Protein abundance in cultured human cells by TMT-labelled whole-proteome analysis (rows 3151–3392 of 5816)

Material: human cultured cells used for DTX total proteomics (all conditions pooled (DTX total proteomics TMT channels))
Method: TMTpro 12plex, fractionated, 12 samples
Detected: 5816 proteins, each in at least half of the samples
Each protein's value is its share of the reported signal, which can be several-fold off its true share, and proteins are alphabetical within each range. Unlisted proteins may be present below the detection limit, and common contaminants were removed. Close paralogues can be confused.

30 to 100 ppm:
ABCC4 (ATP-binding cassette sub-family C member 4); ABHD10 (Palmitoyl-protein thioesterase ABHD10, mitochondrial); ABHD11 (sn-1-specific diacylglycerol lipase ABHD11); ADD2 (Beta-adducin); AKAP9 (A-kinase anchor protein 9); ALG8 (Dolichyl pyrophosphate Glc1Man9GlcNAc2 alpha-1,3-glucosyltransferase); ALKBH5 (RNA demethylase ALKBH5); ANKRD54 (Ankyrin repeat domain-containing protein 54); APOO (MICOS complex subunit MIC26); APTX (Aprataxin); ASDURF (ASNSD1 upstream open reading frame protein); ASF1A (Histone chaperone ASF1A).
ASRGL1 (Isoaspartyl peptidase/L-asparaginase); ATG5 (Autophagy protein 5); ATP11C (Phospholipid-transporting ATPase IG); ATP1B1 (Sodium/potassium-transporting ATPase subunit beta-1); ATR (Serine/threonine-protein kinase ATR); BAX (Apoptosis regulator BAX); BCL2L13 (Bcl-2-like protein 13); BRAT1 (Integrator complex assembly factor BRAT1); CACTIN (Splicing factor Cactin); CC2D1B (Coiled-coil and C2 domain-containing protein 1B); CCNK (Cyclin-K); CD47 (Leukocyte surface antigen CD47).
CDC34 (Ubiquitin-conjugating enzyme E2 R1); CDC42EP1 (Cdc42 effector protein 1); CDCA2 (Cell division cycle-associated protein 2); CDK5 (Cyclin-dependent kinase 5); CEP85 (Centrosomal protein of 85 kDa); CERS6 (Ceramide synthase 6); CHKA (Choline kinase alpha); CHMP1B (Charged multivesicular body protein 1b); CHUK (Inhibitor of nuclear factor kappa-B kinase subunit alpha); CLASRP (CLK4-associating serine/arginine rich protein); CLP1 (Polyribonucleotide 5'-hydroxyl-kinase Clp1); CLPTM1L (Lipid scramblase CLPTM1L).
CNOT4 (CCR4-NOT transcription complex subunit 4); CNOT7 (CCR4-NOT transcription complex subunit 7); COA1 (Cytochrome c oxidase assembly factor 1 homolog); CPNE1 (Copine-1); CPSF4 (Cleavage and polyadenylation specificity factor subunit 4); CTBP1 (C-terminal-binding protein 1); CTTNBP2NL (CTTNBP2 N-terminal-like protein); CUL4A (Cullin-4A); DCAF16 (DDB1- and CUL4-associated factor 16); DNASE2 (Deoxyribonuclease-2-alpha); DPCD (Protein DPCD); DSN1 (Kinetochore-associated protein DSN1 homolog).
DTNA (Dystrobrevin alpha); DUSP3 (Dual specificity protein phosphatase 3); DYNLRB1/DYNLRB2 (Dynein light chain roadblock-type 1); EDRF1 (Erythroid differentiation-related factor 1); ELAVL2/ELAVL4 (ELAV-like protein 2); ELOVL5 (Very long chain fatty acid elongase 5); ELP4 (Elongator complex protein 4); EMC10 (ER membrane protein complex subunit 10); EMC4 (ER membrane protein complex subunit 4); EMSY (BRCA2-interacting transcriptional repressor EMSY); ERAL1 (GTPase Era, mitochondrial); ERBIN (Erbin).
ERCC3 (General transcription and DNA repair factor IIH helicase/translocase subunit XPB); ESYT2 (Extended synaptotagmin-2); ETNK1 (Ethanolamine kinase 1); FAHD2A/FAHD2B (Oxaloacetate tautomerase FAHD2A, mitochondrial); FBXO28 (F-box only protein 28); FBXO5 (F-box only protein 5); FBXO7 (F-box only protein 7); GALE (UDP-glucose 4-epimerase); GINS2 (DNA replication complex GINS protein PSF2); GLMN (Glomulin); GNAQ (Guanine nucleotide-binding protein G(q) subunit alpha); GOLGA5 (Golgin subfamily A member 5).
GOLIM4 (Golgi integral membrane protein 4); GTF2H3 (General transcription factor IIH subunit 3); HACD2 (Very-long-chain (3R)-3-hydroxyacyl-CoA dehydratase 2); HDAC3 (Histone deacetylase 3); HERC5 (E3 ISG15--protein ligase HERC5); HIBADH (3-hydroxyisobutyrate dehydrogenase, mitochondrial); HLA-A (HLA class I histocompatibility antigen, A alpha chain); HLA-B (HLA class I histocompatibility antigen, B alpha chain); HMGCR (3-hydroxy-3-methylglutaryl-coenzyme A reductase); HMGN4 (High mobility group nucleosome-binding domain-containing protein 4); HSDL1 (Inactive hydroxysteroid dehydrogenase-like protein 1); HSPA13 (Heat shock 70 kDa protein 13).
IMP3 (U3 small nucleolar ribonucleoprotein protein IMP3); INTS11 (Integrator complex subunit 11); JAGN1 (Protein jagunal homolog 1); KAT6A (Histone acetyltransferase KAT6A); KAT8 (Histone acetyltransferase KAT8); KATNB1 (Katanin p80 WD40 repeat-containing subunit B1); KHDC4 (KH homology domain-containing protein 4); KIDINS220 (Kinase D-interacting substrate of 220 kDa); KIF15 (Kinesin-like protein KIF15); KLF16 (Krueppel-like factor 16); KTI12 (Protein KTI12 homolog); L1RE1 (LINE-1 retrotransposable element ORF1 protein).
LACTB2 (Endoribonuclease LACTB2); LAMTOR5 (Ragulator complex protein LAMTOR5); LLGL1 (Lethal(2) giant larvae protein homolog 1); LLPH (Protein LLP homolog); MAK16 (Protein MAK16 homolog); MAN1A1 (Mannosyl-oligosaccharide 1,2-alpha-mannosidase IA); MAN2B1 (Lysosomal alpha-mannosidase); MAP2K7 (Dual specificity mitogen-activated protein kinase kinase 7); MAP7 (Ensconsin); MARK2 (Serine/threonine-protein kinase MARK2); MAVS (Mitochondrial antiviral-signaling protein); MAX (Protein max).
MBNL1 (Muscleblind-like protein 1); MCRIP1 (Mapk-regulated corepressor-interacting protein 1); MLLT1 (Protein ENL); MNAT1 (CDK-activating kinase assembly factor MAT1); MRPL21 (Large ribosomal subunit protein bL21m); MRTFB (Myocardin-related transcription factor B); MSI2 (RNA-binding protein Musashi homolog 2); MTF2 (Metal-response element-binding transcription factor 2); MTRR (Methionine synthase reductase); MYC (Myc proto-oncogene protein); NDUFAF3 (NADH dehydrogenase [ubiquinone] 1 alpha subcomplex assembly factor 3); NDUFAF7 (Protein arginine methyltransferase NDUFAF7, mitochondrial).
NECAP2 (Adaptin ear-binding coat-associated protein 2); NME3 (Nucleoside diphosphate kinase 3); NME7 (Nucleoside diphosphate kinase homolog 7); NR2F2/NR2F1 (COUP transcription factor 2); NSD3 (Histone-lysine N-methyltransferase NSD3); NSMCE1 (Non-structural maintenance of chromosomes element 1 homolog); NUBP1 (Cytosolic Fe-S cluster assembly factor NUBP1); NXT1 (NTF2-related export protein 1); OSGEP (tRNA N6-adenosine threonylcarbamoyltransferase); P4HA2 (Prolyl 4-hydroxylase subunit alpha-2); PANK2 (Pantothenate kinase 2, mitochondrial); PATL1 (Protein PAT1 homolog 1).
PCK2 (Phosphoenolpyruvate carboxykinase [GTP], mitochondrial); PDCD2 (Programmed cell death protein 2); PHKA1 (Phosphorylase b kinase regulatory subunit alpha, skeletal muscle isoform); PHKG2 (Phosphorylase b kinase gamma catalytic chain, liver/testis isoform); PI4KA (Phosphatidylinositol 4-kinase alpha); PIBF1 (Progesterone-induced-blocking factor 1); PIR (Pirin); PKMYT1 (Membrane-associated tyrosine- and threonine-specific cdc2-inhibitory kinase); PLCB3 (1-phosphatidylinositol 4,5-bisphosphate phosphodiesterase beta-3); POFUT1 (GDP-fucose protein O-fucosyltransferase 1); POLE3 (DNA polymerase epsilon subunit 3); POLG (DNA polymerase subunit gamma-1).
POLR1F (DNA-directed RNA polymerase I subunit RPA43); POLR2L (DNA-directed RNA polymerases I, II, and III subunit RPABC5); POP7 (Ribonuclease P protein subunit p20); PPP1CB (Serine/threonine-protein phosphatase PP1-beta catalytic subunit); PPP4R1 (Serine/threonine-protein phosphatase 4 regulatory subunit 1); PRMT7 (Protein arginine N-methyltransferase 7); PRORP (Mitochondrial ribonuclease P catalytic subunit); PRPF38A (Pre-mRNA-splicing factor 38A); PRPF39 (Pre-mRNA-processing factor 39); PRTFDC1 (Phosphoribosyltransferase domain-containing protein 1); PSMG4 (Proteasome assembly chaperone 4); PTCD1 (Pentatricopeptide repeat-containing protein 1, mitochondrial).
PTGR3 (Prostaglandin reductase 3); PTRH2 (Peptidyl-tRNA hydrolase 2, mitochondrial); PYCR3 (Pyrroline-5-carboxylate reductase 3); QTRT2 (Queuine tRNA-ribosyltransferase accessory subunit 2); RAB23 (Ras-related protein Rab-23); RAB5B (Ras-related protein Rab-5B); RABL3 (Rab-like protein 3); RAI1 (Retinoic acid-induced protein 1); RALGAPA1 (Ral GTPase-activating protein subunit alpha-1); RAP2B (Ras-related protein Rap-2b); RBMS1 (RNA-binding motif, single-stranded-interacting protein 1); RBPJ (Recombining binding protein suppressor of hairless).
REL (Proto-oncogene c-Rel); RER1 (Protein RER1); RMDN3 (Regulator of microtubule dynamics protein 3); RNF25 (E3 ubiquitin-protein ligase RNF25); RPAP1 (RNA polymerase II-associated protein 1); SAP130 (Histone deacetylase complex subunit SAP130); SATB2 (DNA-binding protein SATB2); SCAMP4 (Secretory carrier-associated membrane protein 4); SCLT1 (Sodium channel and clathrin linker 1); SCLY (Selenocysteine lyase); SETD1A (Histone-lysine N-methyltransferase SETD1A); SETD2 (Histone-lysine N-methyltransferase SETD2).
SLC19A1 (Reduced folate transporter); SLC25A19 (Mitochondrial thiamine pyrophosphate carrier); SLC2A1 (Solute carrier family 2, facilitated glucose transporter member 1); SLC35B2 (Adenosine 3'-phospho 5'-phosphosulfate transporter 1); SLC39A10 (Zinc transporter ZIP10); SLC6A15 (Sodium-dependent neutral amino acid transporter B(0)AT2); SLIT2 (Slit homolog 2 protein); SMYD5 (Protein-lysine N-trimethyltransferase SMYD5); SNX9 (Sorting nexin-9); SPATS2L (SPATS2-like protein); SPECC1L (Cytospin-A); STIM1 (Stromal interaction molecule 1).
STXBP2 (Syntaxin-binding protein 2); STXBP4 (Syntaxin-binding protein 4); SUDS3 (Sin3 histone deacetylase corepressor complex component SDS3); SUGP1 (SURP and G-patch domain-containing protein 1); SUSD5 (Sushi domain-containing protein 5); SUZ12 (Polycomb protein SUZ12); SYNGR1 (Synaptogyrin-1); TCF20 (Transcription factor 20); TENT4B (Terminal nucleotidyltransferase 4B); THOC7 (THO complex subunit 7); TIMM17A (Mitochondrial import inner membrane translocase subunit Tim17-A); TLE3 (Transducin-like enhancer protein 3).
TLN2 (Talin-2); TMEM126A (Transmembrane protein 126A); TMEM230 (Transmembrane protein 230); TMX3 (Protein disulfide-isomerase TMX3); TOLLIP (Toll-interacting protein); TOPBP1 (DNA topoisomerase 2-binding protein 1); TP53BP2 (Apoptosis-stimulating of p53 protein 2); TPP1 (Tripeptidyl-peptidase 1); TRAF2 (TNF receptor-associated factor 2); TRAPPC5 (Trafficking protein particle complex subunit 5); TRIP4 (Activating signal cointegrator 1); TRIP6 (Thyroid receptor-interacting protein 6).
TRMT5 (tRNA (guanine(37)-N(1))-methyltransferase); TSR2 (Pre-rRNA-processing protein TSR2 homolog); TUBGCP4 (Gamma-tubulin complex component 4); TXN2 (Thioredoxin, mitochondrial); UBE2H (Ubiquitin-conjugating enzyme E2 H); UQCC1 (Ubiquinol-cytochrome c reductase complex assembly factor 1); USP48 (Ubiquitin carboxyl-terminal hydrolase 48); VCPIP1 (Deubiquitinating protein VCPIP1); VPS51 (Vacuolar protein sorting-associated protein 51 homolog); WDFY1 (WD repeat and FYVE domain-containing protein 1); WDR41 (WD repeat-containing protein 41); WFS1 (Wolframin).
XPC (DNA repair protein complementing XP-C cells); XYLB (Xylulose kinase); YJU2 (Splicing factor YJU2); ZBTB11 (Zinc finger and BTB domain-containing protein 11); ZC3HAV1L (Zinc finger CCCH-type antiviral protein 1-like); ZCRB1 (Zinc finger CCHC-type and RNA-binding motif-containing protein 1); ZFP91 (E3 ubiquitin-protein ligase ZFP91); ZMYM1 (Zinc finger MYM-type protein 1); ZMYM3 (Zinc finger MYM-type protein 3); ZNF346 (Zinc finger protein 346); ZNF593 (Zinc finger protein 593); ZNF644 (Zinc finger protein 644).
ZNF768 (Zinc finger protein 768); ZWILCH (Protein zwilch homolog).